Plasmodium falciparum PF3D7_1140500 Myosin K, putative [Q8IHW0]

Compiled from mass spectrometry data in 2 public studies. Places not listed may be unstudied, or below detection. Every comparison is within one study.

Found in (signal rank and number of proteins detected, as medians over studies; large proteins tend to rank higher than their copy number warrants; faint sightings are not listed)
* gametocytes [#2600 of 4700 (1 study)]
* cultured cells [#2500 of 4100 (1 study)]

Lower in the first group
* Plasmodium falciparum gametocytes in cultured human red blood cells; GD1 knockout vs wild type, day 3: 1.7-fold (n=5)
* Plasmodium falciparum gametocytes in cultured human red blood cells; GD1 knockout vs wild type, day 5: 2.2-fold (n=5)
* Plasmodium falciparum IGP2 gametocytes in cultured human red blood cells; DPL deletion vs wild type, day 9: 3-fold (n=4)
* Plasmodium falciparum IGP2 gametocytes in cultured human red blood cells; DPL deletion vs wild type, day 12: 3.8-fold (n=4)

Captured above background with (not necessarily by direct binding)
* streptavidin pull-downs from Plasmodium falciparum 3D7-iGP stage III gametocytes grown in human erythrocytes; SPM3-BirA*-GFP pull-down vs parental control pull-down: 2.5-fold (n=3)